# Rattus norvegicus Myelin-associated glycoprotein (Mag)

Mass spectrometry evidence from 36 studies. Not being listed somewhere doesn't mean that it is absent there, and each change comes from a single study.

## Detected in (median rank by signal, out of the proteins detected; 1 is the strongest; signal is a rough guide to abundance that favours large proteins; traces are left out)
  trigeminal ganglion: #39 of 4800 (1 study)
  spinal cord: #69 of 4900 (5 studies, 22 to 150)
  spinal dorsal horn: #76 of 1700 (1 study)
  cerebellar white matter: #230 of 4900 (1 study)
  cochlea: #170 of 2000 (1 study)
  brain: #280 of 3100 (8 studies, middle half 190 to 530)
  hippocampus: #330 of 4200 (10 studies, middle half 270 to 520)
  neocortex: #310 of 3300 (1 study)
  nucleus accumbens: #430 of 5900 (2 studies, 370 to 490)
  frontal cortex: #620 of 5800 (2 studies, 210 to 1000)
  medial prefrontal cortex: #550 of 4500 (1 study)
  lateral septum: #570 of 3800 (1 study)
  cerebral cortex: #710 of 3900 (1 study)
  oligodendrocyte precursor cells: #710 of 3400 (1 study)
  medial amygdala: #1000 of 4500 (1 study)
  cerebrospinal fluid: #330 of 480 (1 study)
  cerebellum molecular layer: #1200 of 5100 (1 study)

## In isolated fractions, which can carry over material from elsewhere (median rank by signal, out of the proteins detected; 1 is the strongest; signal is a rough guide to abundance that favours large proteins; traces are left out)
  hippocampus, synaptoneurosomes: #490 of 3800 (1 study)
  frontal cortex, synaptosomes: #1200 of 6700 (1 study)

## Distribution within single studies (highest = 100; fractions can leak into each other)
  brain 100

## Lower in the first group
  NHE6 knockout vs wild type [hippocampus of 8.5-month-old male rats]: 2.3-fold (n=7)

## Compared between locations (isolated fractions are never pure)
  brain vs liver [Rattus norvegicus]: quantified only in brain (n=3)
  liver vs brain [Rattus norvegicus]: quantified only in brain (n=8, technical repeats)